Rpl8 (Large ribosomal subunit protein uL2), Mus musculus [P62918] (entries 1 to 291 of 583)

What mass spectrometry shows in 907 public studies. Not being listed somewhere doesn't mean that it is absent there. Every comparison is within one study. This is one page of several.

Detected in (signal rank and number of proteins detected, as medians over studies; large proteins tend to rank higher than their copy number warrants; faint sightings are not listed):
- MEF cells | no. 24 of 5100 (1 study)
- cancer-associated fibroblasts | no. 37 of 5500 (1 study)
- BMA3.1A7 cells | no. 48 of 5500 (1 study)
- Paneth cells (Mus musculus with Salmonella enterica) | no. 46 of 4600 (1 study)
- small cell lung cancer cells | no. 58 of 5700 (1 study)
- Paneth cells | no. 52 of 4600 (1 study)
- posterior presomitic mesoderm | no. 72 of 7400 (1 study)
- mIMCD-3 cells | no. 70 of 5100 (2 studies, 37 to 100)
- CGR8 cells | no. 79 of 6000 (1 study)
- blood progenitor cells | no. 93 of 8300 (1 study)
- J774A.1 cells | no. 58 of 3200 (2 studies, 45 to 72)
- calvarial osteoblasts | no. 73 of 4800 (1 study)
- anterior presomitic mesoderm | no. 91 of 7500 (1 study)
- somites | no. 95 of 7500 (1 study)
- lung adenocarcinoma cells | no. 84 of 5500 (1 study)
- BV-2 cells | no. 88 of 6000 (5 studies, 35 to 100)
- immortalized bone marrow-derived macrophages | no. 81 of 4400 (5 studies, 49 to 350)
- leukemia stem cells | no. 95 of 6100 (2 studies, 58 to 130)
- bone marrow inflammatory monocytes | no. 100 of 6700 (1 study)
- head | no. 96 of 5800 (1 study)
- LM3 cells | no. 100 of 5800 (1 study)
- CD8+ T cells | no. 110 of 6500 (15 studies, middle half 80 to 180)
- C2C12 cells | no. 110 of 6100 (2 studies, 56 to 160)
- pancreatic epithelial cells | no. 100 of 5400 (1 study)
- Pfa1 embryonic fibroblasts | no. 63 of 1900 (1 study)
- IMG microglial cells | no. 130 of 7700 (2 studies, 90 to 170)
- kidney medullary cells | no. 97 of 4200 (1 study)
- CLU177 cells | no. 98 of 4100 (1 study)
- cytotoxic T cells | no. 130 of 6600 (5 studies, 93 to 170)
- intestinal crypts | no. 100 of 3800 (2 studies, 89 to 110)
- T-cell blasts | no. 110 of 4100 (1 study)
- 3T3-L1 adipocytes | no. 91 of 3000 (1 study)
- RAW264.7 cells | no. 110 of 3800 (6 studies, 50 to 370)
- natural killer cells | no. 130 of 4600 (2 studies, 110 to 140)
- dorsal root ganglion | no. 160 of 7900 (3 studies, 66 to 770)
- embryonic stem cells | no. 130 of 4900 (26 studies, middle half 98 to 210)
- ileum | no. 110 of 3600 (2 studies, 85 to 140)
- colon (Mus musculus with Citrobacter rodentium) | no. 130 of 4700 (1 study)
- paw skin | no. 160 of 6900 (2 studies, 150 to 170)
- cultured microglia | no. 160 of 7000 (1 study)
- AML12 cells | no. 130 of 4100 (3 studies, 45 to 170)
- MH22a cells | no. 160 of 6300 (1 study)
- intestinal organoids | no. 140 of 4600 (3 studies, 120 to 240)
- lineage-negative bone marrow cells | no. 130 of 4000 (1 study)
- neuroblastoma tumor | no. 190 of 8200 (2 studies, 170 to 210)
- hematopoietic progenitor cells | no. 170 of 6600 (1 study)
- immortalized macrophages | no. 120 of 3400 (2 studies, 14 to 230)
- small intestine epithelium | no. 140 of 4200 (2 studies, 110 to 160)
- naive CD4+ T cells | no. 130 of 3500 (4 studies, 72 to 590)
- muscle stem cells | no. 170 of 5900 (2 studies, 91 to 240)
- cardiac outflow tract | no. 170 of 6200 (1 study)
- reticulocytes | no. 100 of 2000 (1 study)
- gastruloids | no. 160 of 5000 (1 study)
- embryonic fibroblasts | no. 160 of 4800 (26 studies, middle half 85 to 200)
- CT26 cells | no. 100 of 2100 (1 study)
- mammary tumor cells | no. 120 of 2800 (2 studies, 77 to 170)
- GT1-7 cells | no. 140 of 3700 (1 study)
- pancreas | no. 120 of 2700 (5 studies, 87 to 310)
- Th2 cells | no. 200 of 7200 (2 studies, 30 to 370)
- mast cells | no. 190 of 6600 (1 study)
- intestinal epithelial cells | no. 200 of 7300 (1 study)
- pancreatic cancer cells | no. 200 of 7100 (1 study)
- lung tumor-derived cells | no. 100 of 1800 (1 study)
- proximal colon | no. 180 of 5900 (1 study)
- primary myoblasts | no. 170 of 5000 (2 studies, 110 to 230)
- Ba/F3 cells | no. 170 of 4900 (3 studies, 140 to 190)
- EpH4 cells | no. 100 of 1800 (1 study)
- RAW264.7 cells (Mus musculus with Streptococcus suis) | no. 130 of 2800 (1 study)
- splenic red pulp macrophages | no. 200 of 6400 (1 study)
- bone marrow monocytes | no. 160 of 4100 (1 study)
- Hoxb8 progenitor cells | no. 170 of 4800 (1 study)
- preosteoclasts | no. 180 of 5600 (1 study)
- Neuro-2a cells | no. 180 of 5200 (4 studies, 60 to 250)
- N9 microglia | no. 200 of 6300 (1 study)
- retinal progenitor cells | no. 170 of 4700 (1 study)
- distal colon | no. 190 of 6000 (1 study)
- spinal cord macrophages | no. 230 of 8400 (1 study)
- forebrain excitatory neurons | no. 170 of 4700 (1 study)
- Y1 cells | no. 150 of 3400 (1 study)
- NIH-3T3 cells | no. 160 of 4100 (10 studies, middle half 130 to 230)
- T cells | no. 180 of 5100 (4 studies, 96 to 410)
- tenocytes | no. 200 of 6200 (1 study)
- peritoneal exudate cells | no. 180 of 4700 (1 study)
- Th17 cells | no. 180 of 4600 (2 studies, 150 to 200)
- spermatogonia | no. 200 of 5900 (2 studies, 180 to 220)
- LSK hematopoietic stem and progenitor cells | no. 100 of 1500 (1 study)
- bone marrow-derived dendritic cells | no. 140 of 2900 (2 studies, 120 to 160)
- AML cells | no. 200 of 5600 (1 study)
- pre-B cells | no. 140 of 3000 (2 studies, 140 to 150)
- osteoclasts | no. 160 of 3400 (1 study)
- Hepa 1-6 cells | no. 210 of 6100 (2 studies, 160 to 250)
- pluripotent stem cells | no. 220 of 7000 (1 study)
- bone marrow-derived dendritic cells (Mus musculus with Murine coronavirus) | no. 140 of 2600 (1 study)
- marginal zone B cells | no. 190 of 4900 (1 study)
- submandibular gland | no. 170 of 3900 (1 study)
- thymus | no. 240 of 7800 (3 studies, 75 to 240)
- splenic marginal zone B cells | no. 190 of 4900 (1 study)
- calvaria | no. 180 of 4600 (1 study)
- naive CD8+ T cells | no. 190 of 4700 (2 studies, 170 to 220)
- inhibitory forebrain neurons | no. 170 of 3800 (1 study)
- lens | no. 160 of 3100 (2 studies, 140 to 170)
- blastocyst | no. 190 of 4200 (5 studies, 71 to 280)
- preCFU-E bone marrow progenitors | no. 190 of 4400 (1 study)
- MPC3 cells | no. 150 of 2500 (1 study)
- colon crypt stem cells | no. 120 of 1600 (1 study)
- ileum (Mus musculus with Schistosoma mansoni) | no. 97 of 1100 (1 study)
- J774A.1 cells (Mus musculus with Mycobacterium smegmatis) | no. 62 of 430 (1 study)
- neural progenitor cells | no. 140 of 2400 (3 studies, 46 to 550)
- NSC-34 cells | no. 240 of 6300 (1 study)
- lymph node T cells | no. 250 of 7000 (1 study)
- lung tumor | no. 210 of 5000 (2 studies, 27 to 400)
- pelvis | no. 240 of 6100 (1 study)
- tail tendon | no. 150 of 2300 (1 study)
- E0771 cells | no. 240 of 6000 (1 study)
- fetal liver HSPCs | no. 190 of 3800 (1 study)
- kidney glomerulus | no. 300 of 8800 (1 study)
- stomach | no. 280 of 7700 (3 studies, 240 to 560)
- C2C12 myoblasts | no. 130 of 1700 (1 study)
- fibroblasts | no. 260 of 6400 (2 studies, 180 to 340)
- cardiac endothelial cells | no. 150 of 2100 (1 study)
- primary neurons | no. 230 of 5000 (2 studies, 150 to 310)
- kidney abscess (Mus musculus with Staphylococcus aureus) | no. 150 of 2100 (1 study)
- intestinal juice | no. 63 of 360 (1 study)
- Pfa1 cells | no. 210 of 4100 (1 study)
- spermatocytes | no. 280 of 7000 (1 study)
- hippocampal neurons | no. 290 of 7300 (2 studies, 210 to 370)
- kidney tubules | no. 270 of 6100 (2 studies, 170 to 370)
- pericytes | no. 240 of 5000 (1 study)
- bEnd.3 cells | no. 260 of 5300 (2 studies, 250 to 270)
- liver-recruited macrophages | no. 240 of 4600 (1 study)
- RIL-175 cells | no. 160 of 1900 (1 study)
- colon absorptive progenitor cells | no. 150 of 1600 (1 study)
- spleen | no. 280 of 6100 (13 studies, middle half 140 to 510)
- B16-F10 cells | no. 310 of 7400 (1 study)
- embryo | no. 270 of 5400 (2 studies, 100 to 440)
- nucleus pulposus | no. 240 of 4300 (1 study)
- cardiomyocytes | no. 280 of 5800 (2 studies, 270 to 300)
- neural stem cells | no. 230 of 3600 (4 studies, 180 to 450)
- C2C12 myotubes | no. 240 of 3700 (4 studies, 99 to 340)
- glomerulus | no. 250 of 4200 (5 studies, 150 to 700)
- cecum | no. 250 of 4200 (1 study)
- femur | no. 310 of 6200 (1 study)
- colon secretory progenitor cells | no. 130 of 1100 (1 study)
- MutuDC cells | no. 320 of 6400 (1 study)
- prostate | no. 220 of 3100 (2 studies, 160 to 280)
- bone marrow-derived macrophages (Mus musculus with Mycobacterium avium) | no. 190 of 2100 (1 study)
- forearm bone | no. 330 of 6400 (1 study)
- spleen B cells | no. 320 of 5900 (2 studies, 300 to 340)
- podocytes | no. 250 of 3500 (1 study)
- round spermatids | no. 340 of 6100 (2 studies, 280 to 390)
- Hoxb8-FL cells | no. 220 of 2600 (1 study)
- large intestine | no. 370 of 7300 (1 study)
- lymph node fibroblastic reticular cells | no. 230 of 2800 (1 study)
- Hoxb8-derived macrophages | no. 310 of 5100 (2 studies, 250 to 380)
- CD4+ T cells | no. 340 of 6100 (9 studies, middle half 190 to 420)
- intestine | no. 390 of 7600 (3 studies, 240 to 900)
- pancreatic islets | no. 330 of 5500 (7 studies, 96 to 910)
- peritoneal mast cells | no. 300 of 4700 (1 study)
- mesangial cells | no. 260 of 3500 (1 study)
- activated CD4+ T cells | no. 310 of 4600 (2 studies, 230 to 390)
- microglia | no. 340 of 5600 (10 studies, middle half 260 to 1000)
- bone marrow-derived macrophages | no. 300 of 4300 (12 studies, middle half 220 to 540)
- MC3T3 cells | no. 100 of 480 (1 study)
- activated B cells | no. 400 of 7800 (2 studies, 100 to 700)
- glomerular endothelial cells | no. 290 of 4000 (1 study)
- colon enterocytes | no. 180 of 1500 (1 study)
- preMegE bone marrow progenitors | no. 300 of 4200 (1 study)
- bone marrow | no. 240 of 2600 (5 studies, 100 to 540)
- induced regulatory T cells | no. 290 of 3800 (1 study)
- peritoneal macrophages | no. 390 of 6800 (1 study)
- hematopoietic stem cells | no. 190 of 1500 (3 studies, 170 to 350)
- colon | no. 290 of 3300 (12 studies, middle half 270 to 450)
- cortical cultures | no. 260 of 2700 (2 studies, 220 to 310)
- back skin | no. 310 of 3600 (1 study)
- neocortex | no. 370 of 5100 (1 study)
- bone marrow pro/pre-B cells | no. 330 of 4200 (1 study)
- jejunum | no. 350 of 4500 (4 studies, 57 to 630)
- gastric epithelial cells | no. 340 of 4400 (1 study)
- sublingual gland | no. 340 of 3900 (1 study)
- splenic CD4+ T cells | no. 220 of 1700 (1 study)
- thoracic aorta | no. 480 of 7900 (1 study)
- cortical thymic epithelial cells | no. 300 of 2900 (1 study)
- alveolar macrophages | no. 350 of 4000 (1 study)
- blood basophils | no. 330 of 3700 (1 study)
- embryonic cerebral cortex | no. 440 of 6200 (2 studies, 300 to 570)
- skin | no. 290 of 2600 (4 studies, 97 to 660)
- colon tuft cells | no. 160 of 830 (1 study)
- pancreatic cancer organoids | no. 410 of 5100 (1 study)
- Purkinje cells | no. 290 of 2600 (1 study)
- granulosa cells | no. 320 of 3200 (1 study)
- B cells | no. 450 of 6000 (3 studies, 360 to 3900)
- kidney cortex | no. 240 of 1800 (1 study)
- cultured hippocampal neurons | no. 390 of 4400 (1 study)
- late 1-cell embryo | no. 430 of 5200 (2 studies, 300 to 550)
- reprogrammed hepatocytes | no. 360 of 3800 (1 study)
- γδT17 cells | no. 460 of 6100 (1 study)
- cortical cultures (Mus musculus with Human alphaherpesvirus 1) | no. 380 of 4100 (1 study)
- colonic mucus | no. 240 of 1500 (1 study)
- colon epithelial cells | no. 430 of 4700 (5 studies, 170 to 710)
- cortical neurons | no. 440 of 4900 (9 studies, middle half 290 to 850)
- colon epithelium (Mus musculus with Citrobacter rodentium) | no. 500 of 6300 (1 study)
- gonadal white adipocytes | no. 550 of 7600 (1 study)
- forepaw | no. 370 of 3500 (1 study)
- alveolar type 2 cells | no. 390 of 3700 (1 study)
- bone marrow neutrophils | no. 390 of 3700 (4 studies, 210 to 500)
- liver | no. 430 of 4500 (97 studies, middle half 300 to 680)
- MII oocytes | no. 460 of 5200 (3 studies, 320 to 1100)
- hippocampal CA pyramidal cell layer | no. 400 of 3800 (1 study)
- cornea | no. 210 of 1000 (2 studies, 120 to 290)
- aortic arch | no. 240 of 1300 (2 studies, 220 to 250)
- oocytes | no. 300 of 2000 (7 studies, 44 to 500)
- macrophages | no. 490 of 5500 (2 studies, 430 to 550)
- muscle satellite cells | no. 350 of 2700 (1 study)
- cerebellum | no. 460 of 4500 (10 studies, middle half 320 to 620)
- cortical GFP-negative cells | no. 430 of 3900 (2 studies, 430 to 440)
- abscess interface (Mus musculus with Staphylococcus aureus) | no. 320 of 2200 (1 study)
- MIN6 cells | no. 520 of 5600 (2 studies, 300 to 740)
- cecal submucosal edema | no. 320 of 2100 (1 study)
- hepatocellular carcinoma tumor | no. 230 of 1100 (1 study)
- ovary | no. 600 of 6900 (2 studies, 440 to 750)
- type II pneumocytes | no. 290 of 1600 (1 study)
- pulmonary artery smooth muscle cells | no. 350 of 2200 (1 study)
- spinal cord stem cell cultures | no. 520 of 4900 (1 study)
- kidney (Mus musculus with Mouse kidney parvovirus) | no. 340 of 2100 (1 study)
- late 2-cell embryo | no. 550 of 5200 (2 studies, 440 to 650)
- iKras PDAC cells | no. 540 of 5100 (1 study)
- brain endothelial cells | no. 500 of 4300 (5 studies, 210 to 1500)
- left atrium | no. 560 of 5300 (2 studies, 450 to 660)
- hippocampal graft (Homo sapiens with Mus musculus) | no. 680 of 7600 (1 study)
- back skin dermis | no. 340 of 1900 (1 study)
- lung | no. 570 of 5000 (22 studies, middle half 430 to 810)
- embryo head | no. 700 of 7400 (1 study)
- spinal cord neural stem cells | no. 610 of 5400 (1 study)
- cortical astrocytes | no. 520 of 3900 (2 studies, 340 to 690)
- kidney | no. 600 of 5100 (27 studies, middle half 400 to 900)
- dentate gyrus granule cell layer | no. 510 of 3700 (1 study)
- epididymal white adipose tissue | no. 580 of 4800 (5 studies, 230 to 1800)
- morula | no. 480 of 3300 (3 studies, 180 to 1400)
- LLC cells | no. 620 of 5500 (1 study)
- gonadal adipose tissue | no. 680 of 6400 (1 study)
- muscle | no. 510 of 3500 (3 studies, 410 to 1300)
- cortical projection neurons | no. 330 of 1400 (1 study)
- 8-cell embryo | no. 550 of 3900 (2 studies, 240 to 860)
- right atrium | no. 660 of 5500 (2 studies, 520 to 790)
- brown adipose tissue | no. 610 of 4500 (10 studies, middle half 540 to 1000)
- brainstem | no. 650 of 5000 (2 studies, 360 to 930)
- cortical neurons (Mus musculus with West Nile virus) | no. 640 of 4800 (1 study)
- neural retina | no. 730 of 6200 (2 studies, 450 to 1000)
- ear dermis | no. 410 of 2000 (1 study)
- circle of Willis | no. 590 of 4000 (1 study)
- extensor digitorum longus muscle | no. 550 of 3400 (2 studies, 540 to 570)
- hepatocytes | no. 690 of 5300 (4 studies, 220 to 1700)
- motor cortex | no. 440 of 2100 (1 study)
- liver sinusoidal endothelial cells | no. 780 of 6500 (1 study)
- right ventricle | no. 670 of 4800 (4 studies, 430 to 990)
- left ventricle | no. 670 of 4700 (6 studies, 360 to 940)
- B16 cells | no. 730 of 5600 (1 study)
- frontal cortex | no. 720 of 5400 (2 studies, 690 to 760)
- KP-1 cells | no. 590 of 3600 (1 study)
- soleus muscle | no. 660 of 4500 (6 studies, 530 to 1100)
- trachea | no. 360 of 1300 (1 study)
- PMJ2-R cells | no. 190 of 370 (1 study)
- cornea (Mus musculus with Homo sapiens) | no. 290 of 830 (1 study)
- retina | no. 680 of 4500 (12 studies, middle half 470 to 910)
- triceps brachii muscle | no. 460 of 2000 (1 study)
- saliva | no. 540 of 2700 (1 study)
- testis | no. 800 of 5500 (8 studies, middle half 450 to 1400)
- liver endothelial cells | no. 700 of 4100 (1 study)
- spleen T cells | no. 630 of 3300 (1 study)
- cerebral microvessels | no. 540 of 2300 (1 study)
- suprachiasmatic nucleus | no. 440 of 1500 (1 study)
- periodontal ligament | no. 250 of 500 (1 study)
- olfactory bulb | no. 680 of 3600 (3 studies, 180 to 1400)
- Hoxb8-derived neutrophils | no. 710 of 3900 (1 study)
- spinal cord | no. 650 of 3300 (6 studies, 350 to 1500)
- bone marrow myeloid cells | no. 200 of 300 (1 study)
- gastrocnemius muscle | no. 640 of 3100 (6 studies, 540 to 1100)
- embryonic heart ventricle | no. 260 of 500 (1 study)
- heart | no. 680 of 3400 (36 studies, middle half 500 to 940)
- NCU10K cells | no. 700 of 3600 (1 study)
- skeletal muscle fibers | no. 500 of 1700 (2 studies, 170 to 830)
- hepatoma cells | no. 1100 of 8600 (1 study)
- striatum | no. 840 of 4700 (9 studies, middle half 690 to 1200)
- ML-1 cells | no. 1000 of 7000 (1 study)
- cortico-hippocampal neurons | no. 760 of 3800 (1 study)
- visceral adipose tissue | no. 1000 of 6300 (2 studies, 610 to 1400)
- primary hepatocytes | no. 930 of 4900 (2 studies, 320 to 1500)
- sperm | no. 870 of 4200 (3 studies, 820 to 980)
- cochlea | no. 520 of 1500 (1 study)
- skeletal muscle | no. 770 of 3300 (15 studies, middle half 500 to 970)
- subcutaneous white adipose tissue | no. 1100 of 6100 (3 studies, 520 to 1200)